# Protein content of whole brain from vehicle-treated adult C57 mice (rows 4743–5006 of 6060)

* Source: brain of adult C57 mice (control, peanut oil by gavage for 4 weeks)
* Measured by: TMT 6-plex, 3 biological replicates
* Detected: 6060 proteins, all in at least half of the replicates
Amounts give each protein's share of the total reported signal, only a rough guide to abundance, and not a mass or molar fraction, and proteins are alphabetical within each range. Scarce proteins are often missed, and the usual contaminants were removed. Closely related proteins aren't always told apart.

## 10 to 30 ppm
gene	protein_id	description
Aagab	Q8R2R3	Alpha- and gamma-adaptin-binding protein p34
Abcb11	Q9QY30	Bile salt export pump
Acot2	Q9QYR9	Acyl-coenzyme A thioesterase 2, mitochondrial
Adam17	Q9Z0F8	Disintegrin and metalloproteinase domain-containing protein 17
Adat2	Q6P6J0	tRNA-specific adenosine deaminase 2
Adcyap1	O70176	Pituitary adenylate cyclase-activating polypeptide
Adgra1	Q8C4G9	Adhesion G protein-coupled receptor A1
Ago3	Q8CJF9	Protein argonaute-3
Aida	Q8C4Q6	Axin interactor, dorsalization-associated protein
Alg11	Q3TZM9	GDP-Man:Man(3)GlcNAc(2)-PP-Dol alpha-1,2-mannosyltransferase
Amfr	Q9R049	E3 ubiquitin-protein ligase AMFR
Anapc5	Q8BTZ4	Anaphase-promoting complex subunit 5
Angel2	Q8K1C0	Protein angel homolog 2
Arhgap33	Q80YF9	Rho GTPase-activating protein 33
Atf2	P16951	Cyclic AMP-dependent transcription factor ATF-2
Atg2a	Q6P4T0	Autophagy-related protein 2 homolog A
Avp	P35455	Vasopressin-neurophysin 2-copeptin
Babam1	Q3UI43	BRISC and BRCA1-A complex member 1
Bad	Q61337	Bcl2-associated agonist of cell death
Bri3bp	Q8BXV2	BRI3-binding protein
Cabp1	Q9JLK7	Calcium-binding protein 1
Casq2	O09161	Calsequestrin-2
Ccdc25	Q78PG9	Coiled-coil domain-containing protein 25
Ccdc85c	E9Q6B2	Coiled-coil domain-containing protein 85C
Cd38	P56528	ADP-ribosyl cyclase/cyclic ADP-ribose hydrolase 1
Cdc16	Q8R349	Cell division cycle protein 16 homolog
Cdkn2aip	Q8BI72	CDKN2A-interacting protein
Chat	Q03059	Choline O-acetyltransferase
Chpt1	Q8C025	Cholinephosphotransferase 1
Ciao3	Q7TMW6	Cytosolic iron-sulfur assembly component 3
Cic	Q924A2	Protein capicua homolog
Clns1a	Q61189	Methylosome subunit pICln
Cmc1	Q9CPZ8	COX assembly mitochondrial protein homolog
Cnot2	Q8C5L3	CCR4-NOT transcription complex subunit 2
Cnot7	Q60809	CCR4-NOT transcription complex subunit 7
Cnst	Q8CBC4	Consortin
Cntn6	Q9JMB8	Contactin-6
Coasy	Q9DBL7	Bifunctional coenzyme A synthase
Cog8	Q9JJA2	Conserved oligomeric Golgi complex subunit 8
Coq4	Q8BGB8	Ubiquinone biosynthesis protein COQ4 homolog, mitochondrial
Cox17	P56394	Cytochrome c oxidase copper chaperone
Cox20	Q9D7J4	Cytochrome c oxidase assembly protein COX20, mitochondrial
Crip1	P63254	Cysteine-rich protein 1
Crybb1	Q9WVJ5	Beta-crystallin B1
Ctnnal1	O88327	Alpha-catulin
Ctnnbl1	Q9CWL8	Beta-catenin-like protein 1
Ctr9	Q62018	RNA polymerase-associated protein CTR9 homolog
Cttnbp2nl	Q99LJ0	CTTNBP2 N-terminal-like protein
Cutc	Q9D8X1	Copper homeostasis protein cutC homolog
Cyp2s1	Q9DBX6	Cytochrome P450 2S1
D17h6s53e	Q9Z1R4	Uncharacterized protein C6orf47 homolog
Dennd10	Q9D8N2	DENN domain-containing protein 10
Dhdh	Q9DBB8	Trans-1,2-dihydrobenzene-1,2-diol dehydrogenase
Dhx57	Q6P5D3	Putative ATP-dependent RNA helicase DHX57
Diablo	Q9JIQ3	Diablo IAP-binding mitochondrial protein
Dido1	Q8C9B9	Death-inducer obliterator 1
Dpyd	Q8CHR6	Dihydropyrimidine dehydrogenase [NADP(+)]
Dynlt3	P56387	Dynein light chain Tctex-type 3
Ears2	Q9CXJ1	Nondiscriminating glutamyl-tRNA synthetase EARS2, mitochondrial
Efhd1	Q9D4J1	EF-hand domain-containing protein D1
Eif2b2	Q99LD9	Translation initiation factor eIF2B subunit beta
Eml6	Q5SQM0	Echinoderm microtubule-associated protein-like 6
Enpp1	P06802	Ectonucleotide pyrophosphatase/phosphodiesterase family member 1
Entpd3	Q8BFW6	Ectonucleoside triphosphate diphosphohydrolase 3
Eps8l2	Q99K30	Epidermal growth factor receptor kinase substrate 8-like protein 2
Fam117b	Q3U3E2	Protein FAM117B
Fam210a	Q8BGY7	Protein FAM210A
Fam234b	Q8BYI8	Protein FAM234B
Fastkd2	Q922E6	FAST kinase domain-containing protein 2, mitochondrial
Fig4	Q91WF7	Polyphosphoinositide phosphatase
Fip1l1	Q9D824	Pre-mRNA 3'-end-processing factor FIP1
Fmn1	Q05860	Formin-1
Fntb	Q8K2I1	Protein farnesyltransferase subunit beta
Frmd4b	Q920B0	FERM domain-containing protein 4B
Fuom	Q8R2K1	Fucose mutarotase
Fut8	Q9WTS2	Alpha-(1,6)-fucosyltransferase
Gamt	O35969	Guanidinoacetate N-methyltransferase
Gan	Q8CA72	Gigaxonin
Ganc	Q8BVW0	Neutral alpha-glucosidase C
Garem1	Q3UFT3	GRB2-associated and regulator of MAPK protein
Gatc	Q8CBY0	Glutamyl-tRNA(Gln) amidotransferase subunit C, mitochondrial
Gc	P21614	Vitamin D-binding protein
Glcci1	Q8K3I9	Glucocorticoid-induced transcript 1 protein
Gns	Q8BFR4	N-acetylglucosamine-6-sulfatase
Grm8	P47743	Metabotropic glutamate receptor 8
Gtf2b	P62915	Transcription initiation factor IIB
Gtf3c4	Q8BMQ2	General transcription factor 3C polypeptide 4
Hacd2	Q9D3B1	Very-long-chain (3R)-3-hydroxyacyl-CoA dehydratase 2
Hapln3	Q80WM5	Hyaluronan and proteoglycan link protein 3
Hebp2	Q9WU63	Heme-binding protein 2
Hikeshi	Q9DD02	Protein Hikeshi
Hk2	O08528	Hexokinase-2
Hpf1	Q8CFE2	Histone PARylation factor 1
Ift140	E9PY46	Intraflagellar transport protein 140 homolog
Ift25	Q9D6H2	Intraflagellar transport protein 25 homolog
Il16	O54824	Pro-interleukin-16
Il33	Q8BVZ5	Interleukin-33
Ints4	Q8CIM8	Integrator complex subunit 4
Ipo8	Q7TMY7	Importin-8
Irak1	Q62406	Interleukin-1 receptor-associated kinase 1
Irf2bp1	Q8R3Y8	Interferon regulatory factor 2-binding protein 1
Jph1	Q9ET80	Junctophilin-1
Kbtbd3	Q8BHI4	Kelch repeat and BTB domain-containing protein 3
Kcmf1	Q80UY2	E3 ubiquitin-protein ligase KCMF1
Kcna3	P16390	Potassium voltage-gated channel subfamily A member 3
Kcnc2	Q14B80	Voltage-gated potassium channel KCNC2
Kcnq3	Q8K3F6	Potassium voltage-gated channel subfamily KQT member 3
Kdm1a	Q6ZQ88	Lysine-specific histone demethylase 1A
Kif21b	Q9QXL1	Kinesin-like protein KIF21B
Lemd2	Q6DVA0	LEM domain-containing protein 2
Lig3	P97386	DNA ligase 3
Lingo2	Q3URE9	Leucine-rich repeat and immunoglobulin-like domain-containing nogo receptor-interacting protein 2
Lipt2	Q9D009	Octanoyl-[acyl-carrier-protein]:protein N-octanoyltransferase LIPT2, mitochondrial
Lmcd1	Q8VEE1	LIM and cysteine-rich domains protein 1
Lrrc20	Q8CI70	Leucine-rich repeat-containing protein 20
Lrrc75a	Q7TSF4	Leucine-rich repeat-containing protein 75A
Lyn	P25911	Tyrosine-protein kinase Lyn
Man2a2	Q8BRK9	Alpha-mannosidase 2x
Mapk14	P47811	Mitogen-activated protein kinase 14
Matn4	O89029	Matrilin-4
Mettl14	Q3UIK4	N(6)-adenosine-methyltransferase non-catalytic subunit METTL14
Mfsd10	Q9D2V8	Major facilitator superfamily domain-containing protein 10
Miga1	Q4QQM5	Mitoguardin 1
Mmab	Q9D273	Corrinoid adenosyltransferase MMAB
Mnat1	P51949	CDK-activating kinase assembly factor MAT1
Mon1a	Q6PDG8	Vacuolar fusion protein MON1 homolog A
Mrpl10	Q3TBW2	Large ribosomal subunit protein uL10m
Mrpl13	Q9D1P0	Large ribosomal subunit protein uL13m
Mrpl18	Q9CQL5	Large ribosomal subunit protein uL18m
Mrpl2	Q9D773	Large ribosomal subunit protein uL2m
Mrpl3	Q99N95	Large ribosomal subunit protein uL3m
Mrpl49	Q9CQ40	Large ribosomal subunit protein mL49
Mrps24	Q9CQV5	Small ribosomal subunit protein uS3m
Mto1	Q923Z3	5-taurinomethyluridine-[tRNA] synthase subunit MTO1, mitochondrial
Mzt2	Q9CQ25	Mitotic-spindle organizing protein 2
Nanp	Q9CPT3	N-acylneuraminate-9-phosphatase
Nat10	Q8K224	RNA cytidine acetyltransferase
Ncbp3	Q8BZR9	Nuclear cap-binding protein subunit 3
Ndufaf3	Q9JKL4	NADH dehydrogenase [ubiquinone] 1 alpha subcomplex assembly factor 3
Nf2	P46662	Merlin
Nhsl1	Q8CAF4	NHS-like protein 1
Nipa1	Q8BHK1	Magnesium transporter NIPA1
Nlgn1	Q99K10	Neuroligin-1
Noct	O35710	Nocturnin
Nop16	Q9CPT5	Nucleolar protein 16
Nrbp1	Q99J45	Nuclear receptor-binding protein
Nsd1	O88491	Histone-lysine N-methyltransferase, H3 lysine-36 specific
Nsdhl	Q9R1J0	Sterol-4-alpha-carboxylate 3-dehydrogenase, decarboxylating
Ntng2	Q8R4F1	Netrin-G2
Nudt16	Q6P3D0	U8 snoRNA-decapping enzyme
Nup188	Q6ZQH8	Nucleoporin NUP188
Olfm3	P63056	Noelin-3
P2rx7	Q9Z1M0	P2X purinoceptor 7
P4htm	Q8BG58	Transmembrane prolyl 4-hydroxylase
Pag1	Q3U1F9	Phosphoprotein associated with glycosphingolipid-enriched microdomains 1
Parvb	Q9ES46	Beta-parvin
Pbrm1	Q8BSQ9	Protein polybromo-1
Pcdhb6/Pcdhb8/Pcdhb18/…	Q91XZ4	Protocadherin beta-6
Pcdhga4	Q91XY4	Protocadherin gamma-A4
Pdgfrb	P05622	Platelet-derived growth factor receptor beta
Phkg2	Q9DB30	Phosphorylase b kinase gamma catalytic chain, liver/testis isoform
Pigu	Q8K358	GPI-anchor transamidase component PIGU
Pkp2	Q9CQ73	Plakophilin-2
Plekhb1	Q9QYE9	Pleckstrin homology domain-containing family B member 1
Plscr3	Q9JIZ9	Phospholipid scramblase 3
Pnpla6	Q3TRM4	Patatin-like phospholipase domain-containing protein 6
Polb	Q8K409	DNA polymerase beta
Polr2b	Q8CFI7	DNA-directed RNA polymerase II subunit RPB2
Ppie	Q9QZH3	Peptidyl-prolyl cis-trans isomerase E
Ppm1l	Q8BHN0	Protein phosphatase 1L
Prrt1	O35449	Proline-rich transmembrane protein 1
Psen1	P49769	Presenilin-1
Pter	Q60866	N-acetyltaurine hydrolase
Ptprm	P28828	Receptor-type tyrosine-protein phosphatase mu
Q3UE31	Q3UE31	Uncharacterized protein KIAA0930 homolog
Q9CRC3	Q9CRC3	UPF0235 protein C15orf40 homolog
Qrich1	Q3UA37	Transcriptional regulator QRICH1
Rab21	P35282	Ras-related protein Rab-21
Rac3	P60764	Ras-related C3 botulinum toxin substrate 3
Rbm15	Q0VBL3	RNA-binding protein 15
Rcc1	Q8VE37	Regulator of chromosome condensation
Rell1	Q8K2J7	RELT-like protein 1
Retreg3	Q9CQV4	Reticulophagy regulator 3
Rgma	Q6PCX7	Repulsive guidance molecule A
Rgs7bp	Q8BQP9	Regulator of G-protein signaling 7-binding protein
Rims3	Q80U57	Regulating synaptic membrane exocytosis protein 3
Riox1	Q9JJF3	Ribosomal oxygenase 1
Rmnd5a	Q80YQ8	E3 ubiquitin-protein ligase RMND5A
Rnf126	Q91YL2	E3 ubiquitin-protein ligase RNF126
Rnf220	Q6PDX6	E3 ubiquitin-protein ligase Rnf220
Rnf25	Q9QZR0	E3 ubiquitin-protein ligase RNF25
Rpl38	Q9JJI8	Large ribosomal subunit protein eL38
Rprd1a	Q8VDS4	Regulation of nuclear pre-mRNA domain-containing protein 1A
Rps15	P62843	Small ribosomal subunit protein uS19
Scaf1	Q5U4C3	Splicing factor, arginine/serine-rich 19
Scn3a	A2ASI5	Sodium channel protein type 3 subunit alpha
Sec14l1	A8Y5H7	SEC14-like protein 1
Sec23b	Q9D662	Protein transport protein Sec23B
Selenot	P62342	Thioredoxin reductase-like selenoprotein T
Sema4f	Q9Z123	Semaphorin-4F
Serpine2	Q07235	Glia-derived nexin
Sesn3	Q9CYP7	Sestrin-3
Sh2d3c	Q9QZS8	SH2 domain-containing protein 3C
Sharpin	Q91WA6	Sharpin
Shprh	Q7TPQ3	E3 ubiquitin-protein ligase SHPRH
Slc27a2	O35488	Long-chain fatty acid transport protein 2
Slc33a1	Q99J27	Acetyl-coenzyme A transporter 1
Slc38a2	Q8CFE6	Sodium-coupled neutral amino acid symporter 2
Slc39a6	Q8C145	Zinc transporter ZIP6
Slc8a3	S4R2P9	Sodium/calcium exchanger 3
Slitrk1	Q810C1	SLIT and NTRK-like protein 1
Smg8	Q8VE18	Nonsense-mediated mRNA decay factor SMG8
Sowahc	Q8C0J6	Ankyrin repeat domain-containing protein SOWAHC
Spats2	Q8K1N4	Spermatogenesis-associated serine-rich protein 2
Spred2	Q924S7	Sprouty-related, EVH1 domain-containing protein 2
Sptlc2	P97363	Serine palmitoyltransferase 2
Stat6	P52633	Signal transducer and transcription activator 6
Stk3	Q9JI10	Serine/threonine-protein kinase 3
Stxbp2	Q64324	Syntaxin-binding protein 2
Sympk	Q80X82	Symplekin
Syndig1	A2ANU3	Synapse differentiation-inducing gene protein 1
Tab3	Q571K4	TGF-beta-activated kinase 1 and MAP3K7-binding protein 3
Tbc1d1	Q60949	TBC1 domain family member 1
Tbc1d12	Q6A039	TBC1 domain family member 12
Tcaf1	Q8BNE1	TRPM8 channel-associated factor 1
Tcf20	Q9EPQ8	Transcription factor 20
Tfip11	Q9ERA6	Tuftelin-interacting protein 11
Tia1	P52912	Cytotoxic granule associated RNA binding protein TIA1
Tm9sf4	Q8BH24	Transmembrane 9 superfamily member 4
Tmed4	Q8R1V4	Transmembrane emp24 domain-containing protein 4
Tmem143	Q8VD26	Transmembrane protein 143
Tmem160	Q9D938	Transmembrane protein 160
Tmem179	Q8BHH9	Transmembrane protein 179
Tmem222	Q8BVA2	Transmembrane protein 222
Tmem50b	Q9D1X9	Transmembrane protein 50B
Tmem63c	Q8CBX0	Osmosensitive cation channel TMEM63C
Tmem94	Q7TSH8	Transmembrane protein 94
Tmprss11g	Q91WD4	UPF0415 protein C7orf25 homolog
Tmub1	Q9JMG3	Transmembrane and ubiquitin-like domain-containing protein 1
Tnfaip8	Q921Z5	Tumor necrosis factor alpha-induced protein 8
Tnks	Q6PFX9	Poly [ADP-ribose] polymerase tankyrase-1
Tom1l1	Q923U0	TOM1-like protein 1
Tpgs1	Q99MS8	Tubulin polyglutamylase complex subunit 1
Trappc1	Q5NCF2	Trafficking protein particle complex subunit 1
Tsr2	Q8C8T8	Pre-rRNA-processing protein TSR2 homolog
Ttl	P38585	Tubulin--tyrosine ligase
Txndc15	Q6P6J9	Thioredoxin domain-containing protein 15
U2af1	Q9D883	Splicing factor U2AF 35 kDa subunit
Uaca	Q8CGB3	Uveal autoantigen with coiled-coil domains and ankyrin repeats
Ube2e2/Ube2e1/Ube2e3	Q91W82	Ubiquitin-conjugating enzyme E2 E2
Ubl3	Q9Z2M6	Ubiquitin-like protein 3
Ubl7	Q91W67	Ubiquitin-like protein 7
Uck1	P52623	Uridine-cytidine kinase 1
Ugt8	Q64676	2-hydroxyacylsphingosine 1-beta-galactosyltransferase
Unkl	Q5FWH2	Putative E3 ubiquitin-protein ligase UNKL
Vps25	Q9CQ80	Vacuolar protein-sorting-associated protein 25
Vps37a	Q8CHS8	Vacuolar protein sorting-associated protein 37A
Wdr24	Q8CFJ9	GATOR2 complex protein WDR24
Wdr41	Q3UDP0	WD repeat-containing protein 41
Wdr77	Q99J09	Methylosome protein WDR77
Xpr1	Q9Z0U0	Solute carrier family 53 member 1
Zfyve27	Q3TXX3	Protrudin
Zmym3	Q9JLM4	Zinc finger MYM-type protein 3
Zmym4	A2A791	Zinc finger MYM-type protein 4